# Negative-mode metabolites in CD11b-positive spleen cells from wild-type C57BL/6 mice

Spleens from wild-type female C57BL/6 mice were digested with collagenase, cleared of red cells by lysis, and CD11b-positive cells were pulled out on magnetic beads. Polar metabolites and free fatty acids were extracted in cold methanol, acetonitrile and water and measured by reversed-phase LC-MS in negative ion mode. CD11b selection enriches macrophages but also captures monocytes, neutrophils and some other myeloid cells. These animals are the background-strain controls in a comparison with sickle cell and beta-thalassemia mouse models.

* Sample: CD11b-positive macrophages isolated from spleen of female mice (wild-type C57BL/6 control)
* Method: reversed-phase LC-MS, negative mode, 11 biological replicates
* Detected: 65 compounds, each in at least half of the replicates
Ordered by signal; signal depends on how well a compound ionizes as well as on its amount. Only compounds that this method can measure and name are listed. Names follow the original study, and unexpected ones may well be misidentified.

| Molecule | Seen in |
| --- | --- |
| Palmitic acid | 11/11 |
| Stearic acid | 11/11 |
| Glucose | 11/11 |
| FA 18:1 | 11/11 |
| Citric acid | 11/11 |
| Lactic acid | 11/11 |
| Linoleic acid | 11/11 |
| Arachidonic acid | 11/11 |
| Phosphate | 11/11 |
| FA 16:1 | 11/11 |
| Octanoic acid | 11/11 |
| Taurine | 11/11 |
| Myristic acid | 11/11 |
| Docosahexaenoic acid | 11/11 |
| UDP | 11/11 |
| Malic acid | 11/11 |
| Aspartic acid | 11/11 |
| Docosapentaenoic acid | 11/11 |
| Dihomo-gamma-linolenic acid | 11/11 |
| Nonanoic acid | 11/11 |
| 5-Oxoproline | 11/11 |
| EPA | 11/11 |
| Pyruvic acid | 11/11 |
| Ribose | 11/11 |
| Lauric acid | 11/11 |
| alpha-Linolenic acid | 11/11 |
| IDP | 11/11 |
| Decanoic acid | 11/11 |
| Dehydroascorbic acid | 11/11 |
| Succinic acid | 11/11 |
| Heptanoic acid | 11/11 |
| FA 14:1 | 11/11 |
| Phosphoethanolamine | 11/11 |
| 2-Hydroxyglutaric acid or Citramalic acid | 11/11 |
| Uric acid | 11/11 |
| 2-Phosphoglyceric acid or 3-Phosphoglyceric acid | 11/11 |
| Glucose 6-phosphate | 11/11 |
| Glyceraldehyde 3-phosphate or Dihydroxyacetone phosphate | 11/11 |
| Fumaric acid | 11/11 |
| Valeric acid | 11/11 |
| Ribose 1-phosphate | 10/11 |
| Glutathione disulfide | 10/11 |
| PRPP | 11/11 |
| Xanthine | 11/11 |
| Ornithine | 11/11 |
| ADP | 11/11 |
| Pyrophosphate | 11/11 |
| Butyric acid | 11/11 |
| GMP | 9/11 |
| 3-Phosphonooxypyruvic acid | 11/11 |
| Inositol 1,4-bisphosphate | 10/11 |
| Fructose 1,6-bisphosphate | 10/11 |
| 5,10-Methenyltetrahydrofolic acid | 11/11 |
| Cysteic acid | 11/11 |
| Thymidine | 11/11 |
| UMP | 9/11 |
| 5-Hydroxyisouric acid | 11/11 |
| Ascorbic acid | 11/11 |
| 2-Oxoglutaric acid | 10/11 |
| CTP | 11/11 |
| 1,3-Bisphosphoglyceric acid | 11/11 |
| ATP | 9/11 |
| ADP-ribose | 6/11 |
| Dihydrofolic acid | 8/11 |
| UDP-glucose | 6/11 |

Free fatty acids, led by palmitic and stearic acid, give the strongest signals, together with glucose, citrate and lactate. Negative-mode ionization favours carboxylic acids, and free saturated fatty acids can partly come from lab plastics, so their high intensity does not reflect cellular amounts alone. Intensities also differ in ionization efficiency from one compound to the next and cannot be compared directly.